Phenylacetic acid

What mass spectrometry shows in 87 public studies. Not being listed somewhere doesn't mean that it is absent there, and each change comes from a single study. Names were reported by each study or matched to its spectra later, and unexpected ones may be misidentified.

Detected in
- blood plasma (Homo sapiens); 13 studies
- blood serum (Homo sapiens); 10 studies
- feces (Homo sapiens); 9 studies
- blood serum (Mus musculus); 6 studies
- feces (Mus musculus); 5 studies
- urine (Homo sapiens); 4 studies
- blood plasma (Mus musculus); 3 studies
- feces (microbial community with Homo sapiens); 3 studies
- urine (Mus musculus); 2 studies
- colon contents (Mus musculus); 2 studies
- cecal contents (Mus musculus); 2 studies
- cultured cells (Acinetobacter johnsonii); 1 study
- cultured cells (Acinetobacter radioresistens); 1 study
- blood plasma (Bos taurus); 1 study
- uterine fluid (Bos taurus); 1 study
- duodenum (Canis lupus familiaris); 1 study
- ileum (Canis lupus familiaris); 1 study
- colon (Canis lupus familiaris); 1 study
- rectum (Canis lupus familiaris); 1 study
- plant tissue (Cycas revoluta); 1 study
- fruit (Eriobotrya japonica); 1 study
- cultured cells (Escherichia coli); 1 study
- feces (Felis catus); 1 study
- cord blood plasma (Homo sapiens); 1 study
- blood serum (Homo sapiens with Plasmodium falciparum); 1 study
- feces (Homo sapiens with microbial community); 1 study
- blood (Homo sapiens); 1 study
- thyroid (Homo sapiens); 1 study
- amniotic fluid (Homo sapiens); 1 study
- cerebrospinal fluid (Homo sapiens); 1 study
- saliva (Homo sapiens); 1 study
- blood plasma (Mirounga angustirostris); 1 study
- kidney cortex (Mus musculus); 1 study
- CD8+ T cells (Mus musculus); 1 study
- cecal contents (Mus musculus with Clostridium sporogenes); 1 study
- feces (Mus musculus with Clostridium sporogenes); 1 study
- cecal contents (Mus musculus with Bacteroides thetaiotaomicron with Clostridium sporogenes with Escherichia coli); 1 study
- cecal contents (Mus musculus with Bacteroides thetaiotaomicron with Clostridium sporogenes with Escherichia coli with Clostridioides difficile); 1 study
- blood serum (Mus musculus with Bacteroides thetaiotaomicron with Collinsella aerofaciens with Eubacterium rectale with Parabacteroides distasonis with Edwardsiella tarda); 1 study
- blood serum (Mus musculus with Bacteroides thetaiotaomicron with Collinsella aerofaciens with Eubacterium rectale with Parabacteroides distasonis with Edwardsiella tarda with Clostridium sporogenes); 1 study
- blood serum (Mus musculus with Bacteroides thetaiotaomicron); 1 study
- blood serum (Mus musculus with Clostridium sporogenes); 1 study
- blood serum (Mus musculus with Anaerostipes sp.); 1 study
- blood serum (Mus musculus with Citrobacter portucalensis); 1 study
- urine (Mus musculus with Bacteroides thetaiotaomicron with Collinsella aerofaciens with Eubacterium rectale with Parabacteroides distasonis with Edwardsiella tarda); 1 study
- urine (Mus musculus with Bacteroides thetaiotaomicron with Collinsella aerofaciens with Eubacterium rectale with Parabacteroides distasonis with Edwardsiella tarda with Clostridium sporogenes); 1 study
- urine (Mus musculus with Bacteroides thetaiotaomicron); 1 study
- urine (Mus musculus with Clostridium sporogenes); 1 study
- urine (Mus musculus with Anaerostipes sp.); 1 study
- urine (Mus musculus with Citrobacter portucalensis); 1 study
- blood plasma (Mus musculus with Plasmodium chabaudi); 1 study
- cecum (Mus musculus); 1 study
- heart ventricle (Mus musculus); 1 study
- skeletal muscle (Mus musculus); 1 study
- subcutaneous adipose tissue (Mus musculus); 1 study
- liver (Mus musculus); 1 study
- small intestine (Mus musculus); 1 study
- colon mucosa (Mus musculus); 1 study
- stomach contents (Mus musculus); 1 study
- distal small intestine contents (Mus musculus); 1 study
- amygdala (Mus musculus); 1 study
- feces (Mus musculus with Limosilactobacillus reuteri); 1 study
- rumen fluid (Ovis aries); 1 study
- fruit (Prunus armeniaca); 1 study
- blood plasma (Rattus norvegicus); 1 study
- gastrocnemius muscle (Rattus norvegicus); 1 study
- lung (Rattus norvegicus); 1 study
- liver (Rattus norvegicus); 1 study
- urine (Rattus norvegicus); 1 study
- kidney (Rattus norvegicus); 1 study
- heart (Rattus norvegicus); 1 study
- cultured cells (Salmonella enterica); 1 study
- feces (Sus scrofa); 1 study
- feces (Sus scrofa with Escherichia coli); 1 study
- blood plasma (Tamiasciurus hudsonicus); 1 study
- tadpole (Xenopus tropicalis); 1 study
- tail (Xenopus tropicalis); 1 study
- feces (microbial community with Canis lupus familiaris); 1 study

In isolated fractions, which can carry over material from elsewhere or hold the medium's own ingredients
- cultured cells, culture medium (Acinetobacter johnsonii); 1 study
- cultured cells, culture medium (Acinetobacter radioresistens); 1 study
- cultured cells, culture medium (Escherichia coli); 1 study
- culture medium (Homo sapiens); 1 study
- HL-1 cells, culture medium (Mus musculus); 1 study
- reactor water, culture medium (microbial community); 1 study

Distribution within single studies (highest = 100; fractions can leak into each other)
- Canis lupus familiaris: rectum 100, colon 79, ileum 20, duodenum 17

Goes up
- 60 min vs 0 min after glucose tolerance test without GLP-1, late fasting, in blood plasma of fasting northern elephant seals: 1.9-fold (n=5)
- db/db diabetic vs db/m control, both at daytime (ZT5), in EDTA blood plasma of 10-month-old male db/db mice vs EDTA blood plasma of 10-month-old male db/m mice: 5.7-fold (n=4)
- septic shock vs ambulatory controls, in plasma from adult humans: 3.6-fold (n=19)
- cardiogenic shock vs ambulatory controls, in plasma from adult humans: 2.4-fold (n=19)
- Plasmodium falciparum malaria vs before infection, in serum of children: 1.5-fold (n=99)
- 24 h fasted vs fed, both saline-treated, in serum of adult male mice: 3.1-fold (n=4)
- 24 h after C. difficile challenge vs before challenge, in cecal content of cefoperazone-treated adult C57BL/6 mice: 4.3-fold (n=7)
- 30 h after C. difficile challenge vs before challenge, in cecal content of cefoperazone-treated adult C57BL/6 mice: 11-fold (n=7)
- fldC mutant vs wild-type Clostridium sporogenes colonization, in cecal contents of germ-free Swiss Webster mice mono-colonized with Clostridium sporogenes: 2.4-fold (n=5)
- toxin-deficient C. difficile R20291 infection vs uninfected, in cecal contents of gnotobiotic Swiss Webster mice colonized with B. thetaiotaomicron, C. sporogenes and E. coli: 4-fold (n=4)
- week 4 vs week 1 after diagnosis, in stool of people with primary Clostridioides difficile infection: 1.8-fold (n=36)
- 24 h fasted vs fed, both saline-treated, in liver of adult male C57BL/6J mice: 2.2-fold (n=4)
- g6pdi vs DMSO, in whole stage 41-43 Xenopus tropicalis tadpoles: 1.5-fold (n=3)
- five-member bacterial community vs germ-free, in urine of adult male Swiss Webster mice: 1.7-fold (n=3)
- cows with metritis vs matched cows without metritis, on the day of metritis diagnosis, in uterine fluid of Holstein dairy cows: 28-fold (n=52)

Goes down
- low-fiber purified diet vs chow, both with anti-PD-1, in serum of female C57BL/6J mice bearing subcutaneous tumors: 5.2-fold (n=8)
- amoxicillin vs vehicle, in luminal contents of the cecum of C57BL/6 mice: 14-fold (n=6)
- amoxicillin vs vehicle, in luminal contents of the colon of C57BL/6 mice: 21-fold (n=5)
- 0.1% Kleenol 30 vs untreated, in cell-free culture broth of Acinetobacter johnsonii 2P08AA grown in 0.2x M9 medium with 25 µM Fe and ethanol: 5.7-fold (n=3)
- clindamycin with placebo (days 26-28) vs baseline, in feces of healthy adult domestic shorthair cats: 27-fold (n=8)
- high-cellulose purified diet vs low-fiber purified diet, both with anti-PD-1, in feces of female C57BL/6J mice bearing subcutaneous tumors: 2.4-fold (n=6)
- high-cellulose purified diet with 1.9% inulin vs low-fiber purified diet, both with anti-PD-1, in feces of female C57BL/6J mice bearing subcutaneous tumors: 1.8-fold (n=6)
- high-cellulose purified diet with 8% inulin vs low-fiber purified diet, both with anti-PD-1, in feces of female C57BL/6J mice bearing subcutaneous tumors: 3.8-fold (n=6)
- amoxicillin vs vehicle, in luminal contents of the stomach of C57BL/6 mice: 3.2-fold (n=6)
- conventional microbiota vs germ-free, in urine of adult male Swiss Webster mice: 2.2-fold (n=3)
- Clostridium sporogenes mono-colonization vs germ-free, in urine of adult male Swiss Webster mice: 1.9-fold (n=3)